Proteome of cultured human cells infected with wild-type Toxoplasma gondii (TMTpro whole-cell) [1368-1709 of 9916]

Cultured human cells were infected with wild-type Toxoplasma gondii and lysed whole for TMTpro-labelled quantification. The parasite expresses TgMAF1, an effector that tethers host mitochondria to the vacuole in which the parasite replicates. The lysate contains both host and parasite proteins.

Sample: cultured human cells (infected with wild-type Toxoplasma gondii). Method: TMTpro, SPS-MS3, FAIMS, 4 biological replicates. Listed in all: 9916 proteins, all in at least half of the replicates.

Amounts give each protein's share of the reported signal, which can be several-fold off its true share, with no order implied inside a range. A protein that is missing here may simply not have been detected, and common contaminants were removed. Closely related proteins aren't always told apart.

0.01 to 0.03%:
* AAAS – Aladin from Homo sapiens
* AARS1 – Alanine--tRNA ligase, cytoplasmic from Homo sapiens
* ABCF2 – ATP-binding cassette sub-family F member 2 from Homo sapiens
* ACAA1 – 3-ketoacyl-CoA thiolase, peroxisomal from Homo sapiens
* ACAA2 – 3-ketoacyl-CoA thiolase, mitochondrial from Homo sapiens
* ACOT2/ACOT1 – Acyl-coenzyme A thioesterase 2, mitochondrial from Homo sapiens
* AGK – Acylglycerol kinase, mitochondrial from Homo sapiens
* AIMP1 – Aminoacyl tRNA synthase complex-interacting multifunctional protein 1 from Homo sapiens
* AK4 – Adenylate kinase 4, mitochondrial from Homo sapiens
* ALDH2 – Aldehyde dehydrogenase, mitochondrial from Homo sapiens
* ALDH5A1 – Succinate-semialdehyde dehydrogenase, mitochondrial from Homo sapiens
* ANXA6 – Annexin A6 from Homo sapiens
* ARID1A – AT-rich interactive domain-containing protein 1A from Homo sapiens
* ATAD2 – ATPase family AAA domain-containing protein 2 from Homo sapiens
* ATP6V1A – V-type proton ATPase catalytic subunit A from Homo sapiens
* ATXN2L – Ataxin-2-like protein from Homo sapiens
* B2M – Beta-2-microglobulin from Homo sapiens
* B4DLN1 – Mitochondrial dicarboxylate carrier from Homo sapiens
* BOD1L1 – Biorientation of chromosomes in cell division protein 1-like 1 from Homo sapiens
* BOP1 – Ribosome biogenesis protein BOP1 from Homo sapiens
* BRD4 – Bromodomain-containing protein 4 from Homo sapiens
* BZW1 – eIF5-mimic protein 2 from Homo sapiens
* C11orf98 – Uncharacterized protein C11orf98 from Homo sapiens
* CALD1 – Caldesmon 1 from Homo sapiens
* CCDC47 – PAT complex subunit CCDC47 from Homo sapiens
* CD47 – Leukocyte surface antigen CD47 from Homo sapiens
* CDK11B – Cyclin-dependent kinase 11B from Homo sapiens
* CEBPZ – CCAAT/enhancer-binding protein zeta from Homo sapiens
* CNP – 2',3'-cyclic-nucleotide 3'-phosphodiesterase from Homo sapiens
* COPA – Coatomer subunit alpha from Homo sapiens
* COX6C – Cytochrome c oxidase subunit 6C from Homo sapiens
* CTNNBL1 – Beta-catenin-like protein 1 from Homo sapiens
* CTPS1 – CTP synthase 1 from Homo sapiens
* CUX1 – Homeobox protein cut-like 1 from Homo sapiens
* CYP51A1 – Lanosterol 14-alpha demethylase from Homo sapiens
* DDB1 – DNA damage-binding protein 1 from Homo sapiens
* DDOST – Dolichyl-diphosphooligosaccharide--protein glycosyltransferase 48 kDa subunit from Homo sapiens
* DDX1 – ATP-dependent RNA helicase DDX1 from Homo sapiens
* DDX19A – ATP-dependent RNA helicase DDX19A from Homo sapiens
* DDX50 – ATP-dependent RNA helicase DDX50 from Homo sapiens
* DIABLO – Diablo IAP-binding mitochondrial protein from Homo sapiens
* DLAT – Dihydrolipoyllysine-residue acetyltransferase component of pyruvate dehydrogenase complex, mitochondrial from Homo sapiens
* DNAJA1 – DnaJ homolog subfamily A member 1 from Homo sapiens
* DNAJC10 – DnaJ homolog subfamily C member 10 from Homo sapiens
* DNTTIP2 – Deoxynucleotidyltransferase terminal-interacting protein 2 from Homo sapiens
* DUT – Deoxyuridine 5'-triphosphate nucleotidohydrolase, mitochondrial from Homo sapiens
* EEF1D – Elongation factor 1-delta from Homo sapiens
* EIF2S2 – Eukaryotic translation initiation factor 2 subunit 2 from Homo sapiens
* EIF3C/EIF3CL – Eukaryotic translation initiation factor 3 subunit C from Homo sapiens
* EIF4A1 – Eukaryotic initiation factor 4A-I from Homo sapiens
* EIF4G2 – Eukaryotic translation initiation factor 4 gamma 2 from Homo sapiens
* EMD – Emerin from Homo sapiens
* EP400 – E1A-binding protein p400 from Homo sapiens
* ERLIN1 – Erlin-1 from Homo sapiens
* EZR – Ezrin from Homo sapiens
* FABP5 – Fatty acid-binding protein 5 from Homo sapiens
* FAU – Ubiquitin-like FUBI-ribosomal protein eS30 fusion protein from Homo sapiens
* FIP1L1 – Pre-mRNA 3'-end-processing factor FIP1 from Homo sapiens
* FKBP3 – Peptidyl-prolyl cis-trans isomerase FKBP3 from Homo sapiens
* FKBP4 – Peptidyl-prolyl cis-trans isomerase FKBP4 from Homo sapiens
* FNDC3A – Fibronectin type-III domain-containing protein 3A from Homo sapiens
* FSCN1 – Fascin from Homo sapiens
* FTH1 – Ferritin heavy chain from Homo sapiens
* FTL – Ferritin light chain from Homo sapiens
* GARS1 – Glycine--tRNA ligase from Homo sapiens
* GNB1 – Guanine nucleotide-binding protein G(I)/G(S)/G(T) subunit beta-1 from Homo sapiens
* GNB2 – Guanine nucleotide-binding protein G(I)/G(S)/G(T) subunit beta-2 from Homo sapiens
* GTF3C1 – General transcription factor 3C polypeptide 1 from Homo sapiens
* H1-10 – Histone H1.10 from Homo sapiens
* HINT1 – Adenosine 5'-monophosphoramidase HINT1 from Homo sapiens
* HLA-B – HLA class I histocompatibility antigen, B alpha chain from Homo sapiens
* HSD17B10 – 3-hydroxyacyl-CoA dehydrogenase type-2 from Homo sapiens
* HTATIP2 – Protein HTATIP2 from Homo sapiens
* IDH3B – Isocitrate dehydrogenase [NAD] subunit beta, mitochondrial from Homo sapiens
* IK – Protein Red from Homo sapiens
* ILF2 – Interleukin enhancer-binding factor 2 from Homo sapiens
* ILK – Scaffold protein ILK from Homo sapiens
* JUP – Junction plakoglobin from Homo sapiens
* KIF22 – Kinesin-like protein KIF22 from Homo sapiens
* KPNA2 – Importin subunit alpha-1 from Homo sapiens
* KPNB1 – Importin subunit beta-1 from Homo sapiens
* LAMB1 – Laminin subunit beta-1 from Homo sapiens
* LAMC1 – Laminin subunit gamma-1 from Homo sapiens
* LARS2 – Leucine--tRNA ligase, mitochondrial from Homo sapiens
* LBR – Delta(14)-sterol reductase LBR from Homo sapiens
* LDHB – L-lactate dehydrogenase B chain from Homo sapiens
* LIMCH1 – LIM and calponin homology domains-containing protein 1 from Homo sapiens
* MAN2B1 – Lysosomal alpha-mannosidase from Homo sapiens
* MANF – Mesencephalic astrocyte-derived neurotrophic factor from Homo sapiens
* MCM2 – DNA replication licensing factor MCM2 from Homo sapiens
* MCM5 – DNA replication licensing factor MCM5 from Homo sapiens
* MCM7 – DNA replication licensing factor MCM7 from Homo sapiens
* MDC1 – Mediator of DNA damage checkpoint protein 1 from Homo sapiens
* MISP – Mitotic interactor and substrate of PLK1 from Homo sapiens
* MRE11 – Double-strand break repair protein MRE11 from Homo sapiens
* MRPL2 – Large ribosomal subunit protein uL2m from Homo sapiens
* MRPL28 – Large ribosomal subunit protein bL28m from Homo sapiens
* MRPL41 – Large ribosomal subunit protein mL41 from Homo sapiens
* MRPL43 – Large ribosomal subunit protein mL43 from Homo sapiens
* MRPL51 – Large ribosomal subunit protein mL51 from Homo sapiens
* MRPS34 – Small ribosomal subunit protein mS34 from Homo sapiens
* MRRF – Ribosome-recycling factor, mitochondrial from Homo sapiens
* NBN – Nibrin from Homo sapiens
* NCOA4 – Nuclear receptor coactivator 4 from Homo sapiens
* NDUFA10 – NADH dehydrogenase [ubiquinone] 1 alpha subcomplex subunit 10, mitochondrial from Homo sapiens
* NDUFB9 – NADH dehydrogenase [ubiquinone] 1 beta subcomplex subunit 9 from Homo sapiens
* NDUFS2 – NADH dehydrogenase [ubiquinone] iron-sulfur protein 2, mitochondrial from Homo sapiens
* NDUFV2 – NADH dehydrogenase [ubiquinone] flavoprotein 2, mitochondrial from Homo sapiens
* NES – Nestin from Homo sapiens
* NIPSNAP2 – Protein NipSnap homolog 2 from Homo sapiens
* NOL10 – Nucleolar protein 10 from Homo sapiens
* NOL12 – Nucleolar protein 12 from Homo sapiens
* NOL8 – Nucleolar protein 8 from Homo sapiens
* NUDC – Nuclear migration protein nudC from Homo sapiens
* NUP133 – Nuclear pore complex protein Nup133 from Homo sapiens
* NUP205 – Nuclear pore complex protein Nup205 from Homo sapiens
* NUP214 – Nuclear pore complex protein Nup214 from Homo sapiens
* OGDH – 2-oxoglutarate dehydrogenase complex component E1 from Homo sapiens
* OGT – UDP-N-acetylglucosamine--peptide N-acetylglucosaminyltransferase 110 kDa subunit from Homo sapiens
* PARK7 – Parkinson disease protein 7 from Homo sapiens
* PCNA – Proliferating cell nuclear antigen from Homo sapiens
* PDHX – Pyruvate dehydrogenase protein X component, mitochondrial from Homo sapiens
* PFKP – ATP-dependent 6-phosphofructokinase, platelet type from Homo sapiens
* PGAM5 – Serine/threonine-protein phosphatase PGAM5, mitochondrial from Homo sapiens
* PLXNB2 – Plexin-B2 from Homo sapiens
* POLR1G – DNA-directed RNA polymerase I subunit RPA34 from Homo sapiens
* POLR2E – DNA-directed RNA polymerases I, II, and III subunit RPABC1 from Homo sapiens
* POLRMT – DNA-directed RNA polymerase, mitochondrial from Homo sapiens
* POP1 – Ribonucleases P/MRP protein subunit POP1 from Homo sapiens
* PPHLN1 – Periphilin-1 from Homo sapiens
* PPIG – Peptidyl-prolyl cis-trans isomerase G from Homo sapiens
* PPIL1 – Peptidyl-prolyl cis-trans isomerase-like 1 from Homo sapiens
* PPP1R10 – Serine/threonine-protein phosphatase 1 regulatory subunit 10 from Homo sapiens
* PPP2R1A – Serine/threonine-protein phosphatase 2A 65 kDa regulatory subunit A alpha isoform from Homo sapiens
* PRDX2 – Peroxiredoxin-2 from Homo sapiens
* PSMC1 – 26S proteasome regulatory subunit 4 from Homo sapiens
* PSMC4 – 26S proteasome regulatory subunit 6B from Homo sapiens
* PSMC5 – 26S proteasome regulatory subunit 8 from Homo sapiens
* PSMC6 – 26S proteasome regulatory subunit 10B from Homo sapiens
* PSMD11 – 26S proteasome non-ATPase regulatory subunit 11 from Homo sapiens
* PSMD3 – 26S proteasome non-ATPase regulatory subunit 3 from Homo sapiens
* PSMD4 – 26S proteasome non-ATPase regulatory subunit 4 from Homo sapiens
* PSME3 – Proteasome activator complex subunit 3 from Homo sapiens
* PTGES2 – Prostaglandin E synthase 2 from Homo sapiens
* PTPN1 – Tyrosine-protein phosphatase non-receptor type 1 from Homo sapiens
* PXDN – Peroxidasin homolog from Homo sapiens
* RAB11B/RAB11A – Ras-related protein Rab-11B from Homo sapiens
* RAI14 – Ankycorbin from Homo sapiens
* RANBP1 – Ran-specific GTPase-activating protein from Homo sapiens
* RBM15 – RNA-binding protein 15 from Homo sapiens
* RBM22 – Pre-mRNA-splicing factor RBM22 from Homo sapiens
* RBM3 – RNA-binding protein 3 from Homo sapiens
* RCN2 – Reticulocalbin-2 from Homo sapiens
* RCN3 – Reticulocalbin-3 from Homo sapiens
* RFC1 – Replication factor C subunit 1 from Homo sapiens
* RNPS1 – RNA-binding protein with serine-rich domain 1 from Homo sapiens
* RPF2 – Ribosome production factor 2 homolog from Homo sapiens
* RPL15 – Large ribosomal subunit protein eL15 from Homo sapiens
* RPL19 – Large ribosomal subunit protein eL19 from Homo sapiens
* RPL22 – Large ribosomal subunit protein eL22 from Homo sapiens
* RPL26 – Large ribosomal subunit protein uL24 from Homo sapiens
* RPL36 – Large ribosomal subunit protein eL36 from Homo sapiens
* RPL8 – Large ribosomal subunit protein uL2 from Homo sapiens
* SAFB2 – Scaffold attachment factor B2 from Homo sapiens
* SCAF11 – Protein SCAF11 from Homo sapiens
* SCAF8 – SR-related and CTD-associated factor 8 from Homo sapiens
* SCFD1 – Sec1 family domain-containing protein 1 from Homo sapiens
* SCRIB – Protein scribble homolog from Homo sapiens
* SDAD1 – Protein SDA1 homolog from Homo sapiens
* SDF4 – 45 kDa calcium-binding protein from Homo sapiens
* SDHB – Succinate dehydrogenase [ubiquinone] iron-sulfur subunit, mitochondrial from Homo sapiens
* SERBP1 – SERPINE1 mRNA-binding protein 1 from Homo sapiens
* SF1 – Splicing factor 1 from Homo sapiens
* SIN3A – Paired amphipathic helix protein Sin3a from Homo sapiens
* SLC7A2 – Cationic amino acid transporter 2 from Homo sapiens
* SMARCC2 – SWI/SNF complex subunit SMARCC2 from Homo sapiens
* SNRPA1 – U2 small nuclear ribonucleoprotein A' from Homo sapiens
* SNRPD1 – Small nuclear ribonucleoprotein Sm D1 from Homo sapiens
* SPECC1 – Cytospin-B from Homo sapiens
* SRP72 – Signal recognition particle subunit SRP72 from Homo sapiens
* SRP9 – Signal recognition particle 9 kDa protein from Homo sapiens
* SRPRB – Signal recognition particle receptor subunit beta from Homo sapiens
* SRSF3 – Serine/arginine-rich splicing factor 3 from Homo sapiens
* SSR1 – Translocon-associated protein subunit alpha from Homo sapiens
* SSR4 – Translocon-associated protein subunit delta from Homo sapiens
* STUB1 – E3 ubiquitin-protein ligase CHIP from Homo sapiens
* TACC1 – Transforming acidic coiled-coil-containing protein 1 from Homo sapiens
* TGGT1_201800 – Thioredoxin domain-containing protein from Toxoplasma gondii
* TGGT1_202200 – Inositol polyphosphate-related phosphatase domain-containing protein from Toxoplasma gondii
* TGGT1_203980 – Uncharacterized protein from Toxoplasma gondii
* TGGT1_203990 – Rhoptry protein ROP12 from Toxoplasma gondii
* TGGT1_206480 – Uncharacterized protein from Toxoplasma gondii
* TGGT1_209150 – NADH:ubiquinone reductase (non-electrogenic) from Toxoplasma gondii
* TGGT1_210810 – Uncharacterized protein from Toxoplasma gondii
* TGGT1_213000 – Putative replication factor C, subunit 5 from Toxoplasma gondii
* TGGT1_213030 – Clathrin light chain from Toxoplasma gondii
* TGGT1_213392 – Surface antigen repeat-containing protein from Toxoplasma gondii
* TGGT1_214090 – Signal peptidase from Toxoplasma gondii
* TGGT1_214210 – rRNA pseudouridine synthase from Toxoplasma gondii
* TGGT1_214260 – Putative alpha-glucan water dikinase 1 from Toxoplasma gondii
* TGGT1_214320 – Hexose transporter 1 from Toxoplasma gondii
* TGGT1_214750 – RAP domain-containing protein from Toxoplasma gondii
* TGGT1_215775 – Rhoptry protein ROP8 from Toxoplasma gondii
* TGGT1_215910 – Bacterial alpha-2-macroglobulin MG10 domain-containing protein from Toxoplasma gondii
* TGGT1_216050 – Tetratricopeptide repeat-containing protein from Toxoplasma gondii
* TGGT1_216140 – Tetratricopeptide repeat-containing protein from Toxoplasma gondii
* TGGT1_217050 – ADA2-A transcriptional co-activator SAGA component from Toxoplasma gondii
* TGGT1_218600 – RNA recognition motif-containing protein from Toxoplasma gondii
* TGGT1_218960 – AP2 domain transcription factor AP2XII-1 from Toxoplasma gondii
* TGGT1_219520 – Histone arginine methyltransferase PRMT1 from Toxoplasma gondii
* TGGT1_219710 – Uncharacterized protein from Toxoplasma gondii
* TGGT1_220240 – Transmembrane protein from Toxoplasma gondii
* TGGT1_220900 – Uncharacterized protein from Toxoplasma gondii
* TGGT1_222952 – Phosphohistidine phosphatase from Toxoplasma gondii
* TGGT1_224260 – PHD-finger domain-containing protein from Toxoplasma gondii
* TGGT1_224460 – Putative aminopeptidase n from Toxoplasma gondii
* TGGT1_225260 – DNA-directed RNA polymerase subunit from Toxoplasma gondii
* TGGT1_227960 – PCI domain-containing protein from Toxoplasma gondii
* TGGT1_227970 – Histone family DNA-binding protein from Toxoplasma gondii
* TGGT1_229180 – HEAT repeat-containing protein from Toxoplasma gondii
* TGGT1_229950 – Putative 26S proteasome regulatory subunit 6b from Toxoplasma gondii
* TGGT1_231960 – Putative omega secalin from Toxoplasma gondii
* TGGT1_231970 – Pre-mRNA processing splicing factor PRP8 from Toxoplasma gondii
* TGGT1_232050 – DnaJ domain-containing protein from Toxoplasma gondii
* TGGT1_232600 – Phospholipase, patatin family protein from Toxoplasma gondii
* TGGT1_232720 – Putative Lsm12 from Toxoplasma gondii
* TGGT1_233010 – Mitogen-activated protein kinase from Toxoplasma gondii
* TGGT1_233160 – Homeodomain-like domain protein from Toxoplasma gondii
* TGGT1_233260 – Putative GTP-binding protein from Toxoplasma gondii
* TGGT1_234470 – Uncharacterized protein from Toxoplasma gondii
* TGGT1_234610 – WD-40 repeat protein from Toxoplasma gondii
* TGGT1_235450 – Ubiquitin-conjugating enzyme subfamily protein from Toxoplasma gondii
* TGGT1_235700 – Sedoheptulose-1,7-bisphosphatase from Toxoplasma gondii
* TGGT1_236210 – Putative peptidase M16 family potein from Toxoplasma gondii
* TGGT1_237560 – Iron-sulfur cluster protein ISCU from Toxoplasma gondii
* TGGT1_239530 – alanine--glyoxylate transaminase from Toxoplasma gondii
* TGGT1_240060 – Uncharacterized protein from Toxoplasma gondii
* TGGT1_240220 – Uncharacterized protein from Toxoplasma gondii
* TGGT1_240550 – Putative copper chaperone COX17-1 from Toxoplasma gondii
* TGGT1_240650 – Putative coatomer protein complex, subunit alpha from Toxoplasma gondii
* TGGT1_240980 – Uncharacterized protein from Toxoplasma gondii
* TGGT1_243540 – WD domain, G-beta repeat-containing protein from Toxoplasma gondii
* TGGT1_244280 – Uncharacterized protein from Toxoplasma gondii
* TGGT1_244310 – Developmentally-regulated GTP-binding protein 1 from Toxoplasma gondii
* TGGT1_244460 – Uncharacterized protein from Toxoplasma gondii
* TGGT1_246170 – ARID/BRIGHT DNA binding domain-containing protein from Toxoplasma gondii
* TGGT1_246730 – rRNA-processing protein EBP2 from Toxoplasma gondii
* TGGT1_247220 – Nudix-type motif 9 isoform a family protein from Toxoplasma gondii
* TGGT1_247520 – Transmembrane protein from Toxoplasma gondii
* TGGT1_247770 – Transmembrane protein from Toxoplasma gondii
* TGGT1_248740 – Uncharacterized protein from Toxoplasma gondii
* TGGT1_249870 – C2 domain-containing protein from Toxoplasma gondii
* TGGT1_249920 – diphthine methyl ester synthase from Toxoplasma gondii
* TGGT1_251620 – Flap endonuclease 1 from Toxoplasma gondii
* TGGT1_251950 – Ribosomal protein l7/l12 c-terminal domain-containing protein from Toxoplasma gondii
* TGGT1_252290 – Importin subunit alpha from Toxoplasma gondii
* TGGT1_252630 – Uncharacterized protein from Toxoplasma gondii
* TGGT1_253730 – Importin-beta N-terminal domain-containing protein from Toxoplasma gondii
* TGGT1_254900 – Proteasome subunit beta from Toxoplasma gondii
* TGGT1_257150 – NOT2 / NOT3 / NOT5 family protein from Toxoplasma gondii
* TGGT1_257740 – UMP-CMP kinase from Toxoplasma gondii
* TGGT1_258060 – Putative myosin heavy chain from Toxoplasma gondii
* TGGT1_258070 – Signal recognition particle subunit SRP68 from Toxoplasma gondii
* TGGT1_258170 – Uncharacterized protein from Toxoplasma gondii
* TGGT1_258462 – Transmembrane protein from Toxoplasma gondii
* TGGT1_259260 – Membrane protein FtsH1 from Toxoplasma gondii
* TGGT1_260520 – Uncharacterized protein from Toxoplasma gondii
* TGGT1_260600 – Pumilio-family RNA binding repeat-containing protein from Toxoplasma gondii
* TGGT1_261250 – Histone H2A from Toxoplasma gondii
* TGGT1_262150 – Kelch repeat and K+ channel tetramerisation domain containing protein from Toxoplasma gondii
* TGGT1_264040 – Uncharacterized protein from Toxoplasma gondii
* TGGT1_264990 – Uncharacterized protein from Toxoplasma gondii
* TGGT1_265310 – Putative heat shock protein 40 from Toxoplasma gondii
* TGGT1_265370 – Uncharacterized protein from Toxoplasma gondii
* TGGT1_268370 – Non-specific serine/threonine protein kinase from Toxoplasma gondii
* TGGT1_269710 – TFIIS N-terminal domain-containing protein from Toxoplasma gondii
* TGGT1_269840 – Proteasome regulatory subunit from Toxoplasma gondii
* TGGT1_269885B – Rhoptry metalloprotease toxolysin TLN1 from Toxoplasma gondii
* TGGT1_270880 – RNA recognition motif-containing protein from Toxoplasma gondii
* TGGT1_271888 – Putative 3-ketoacyl-CoA reductase from Toxoplasma gondii
* TGGT1_272030A – Kelch repeat-containing protein from Toxoplasma gondii
* TGGT1_272290 – Pyruvate dehydrogenase complex subunit PD-HE1Beta from Toxoplasma gondii
* TGGT1_273930 – DNA topoisomerase domain-containing protein from Toxoplasma gondii
* TGGT1_276170 – Phosphatidylinositol 3-and 4-kinase from Toxoplasma gondii
* TGGT1_277720 – GDA1/CD39 (Nucleoside phosphatase) family protein from Toxoplasma gondii
* TGGT1_278270 – Nucleolar protein 10 from Toxoplasma gondii
* TGGT1_280610 – Signal recognition particle receptor alpha subunit from Toxoplasma gondii
* TGGT1_283550 – Uncharacterized protein from Toxoplasma gondii
* TGGT1_283780 – Glucose-6-phosphate isomerase from Toxoplasma gondii
* TGGT1_285980B – Glucosephosphate-mutase GPM1 from Toxoplasma gondii
* TGGT1_286230 – Uncharacterized protein from Toxoplasma gondii
* TGGT1_288680 – Endonuclease IV APN from Toxoplasma gondii
* TGGT1_289580 – Strictosidine synthase subfamily protein from Toxoplasma gondii
* TGGT1_290640 – DNA mismatch repair protein from Toxoplasma gondii
* TGGT1_290730 – CS domain-containing protein from Toxoplasma gondii
* TGGT1_291640 – Aspartate carbamoyltransferase from Toxoplasma gondii
* TGGT1_292200 – RNA recognition motif-containing protein from Toxoplasma gondii
* TGGT1_293470 – Immune mapped protein 2 N-terminal domain-containing protein from Toxoplasma gondii
* TGGT1_293590 – Nodulation protein E from Toxoplasma gondii
* TGGT1_293770 – Chitinase-like protein CLP1 from Toxoplasma gondii
* TGGT1_294790 – Uncharacterized protein from Toxoplasma gondii
* TGGT1_298020 – RNA helicase from Toxoplasma gondii
* TGGT1_301180 – SAG-related sequence SRS19F from Toxoplasma gondii
* TGGT1_304710 – Eukaryotic peptide chain release factor subunit 1 from Toxoplasma gondii
* TGGT1_304770 – Ubiquitin-conjugating enzyme subfamily protein from Toxoplasma gondii
* TGGT1_305780 – Putative 5'-3' exoribonuclease from Toxoplasma gondii
* TGGT1_306400 – C3H1-type domain-containing protein from Toxoplasma gondii
* TGGT1_309600 – Uncharacterized protein from Toxoplasma gondii
* TGGT1_310150 – AMP-binding enzyme domain-containing protein from Toxoplasma gondii
* TGGT1_310630 – CDK5 regulatory subunit-associated protein 3 from Toxoplasma gondii
* TGGT1_310950 – AP2 domain transcription factor AP2XI-3 from Toxoplasma gondii
* TGGT1_311890 – Uncharacterized protein from Toxoplasma gondii
* TGGT1_312200 – Serine/threonine-protein phosphatase T from Toxoplasma gondii
* TGGT1_313240 – RNA helicase from Toxoplasma gondii
* TGGT1_313910 – RNA recognition motif 2 protein from Toxoplasma gondii
* TGGT1_314400 – 3-methyl-2-oxobutanoate dehydrogenase (2-methylpropanoyl-transferring) from Toxoplasma gondii
* TGGT1_314750 – Ribosomal L1p/L10e family protein from Toxoplasma gondii
* TGGT1_314790 – Small nuclear ribonucleoprotein G from Toxoplasma gondii
* TGGT1_314970 – Protein SEY1 homolog from Toxoplasma gondii
* TGGT1_316900 – Sas10 C-terminal domain-containing protein from Toxoplasma gondii
* TGGT1_318525 – Uncharacterized protein from Toxoplasma gondii
* TGGT1_320180 – SAG-related sequence SRS16C from Toxoplasma gondii
* TGGT1_320630 – Phosphotransferase enzyme family protein from Toxoplasma gondii
* TGGT1_410370 – Putative transmembrane protein from Toxoplasma gondii
* THOC1 – THO complex subunit 1 from Homo sapiens
* THOC2 – THO complex subunit 2 from Homo sapiens
* TIMM13 – Mitochondrial import inner membrane translocase subunit Tim13 from Homo sapiens
* TP53BP1 – TP53-binding protein 1 from Homo sapiens
* TPT1 – Translationally-controlled tumor protein from Homo sapiens
* TXNDC12 – Thioredoxin domain-containing protein 12 from Homo sapiens
* TXNRD1 – Thioredoxin reductase 1, cytoplasmic from Homo sapiens
* U2SURP – U2 snRNP-associated SURP motif-containing protein from Homo sapiens
* UTP11 – Probable U3 small nucleolar RNA-associated protein 11 from Homo sapiens
* VAPB – Vesicle-associated membrane protein-associated protein B/C from Homo sapiens
* VARS1 – Valine--tRNA ligase from Homo sapiens
* WDR1 – WD repeat-containing protein 1 from Homo sapiens
* WDR43 – WD repeat-containing protein 43 from Homo sapiens
* WDR5 – WD repeat-containing protein 5 from Homo sapiens
* WDR74 – WD repeat-containing protein 74 from Homo sapiens
* WIZ – Protein Wiz from Homo sapiens
* YBX1 – Y-box-binding protein 1 from Homo sapiens
* ZNF326 – DBIRD complex subunit ZNF326 from Homo sapiens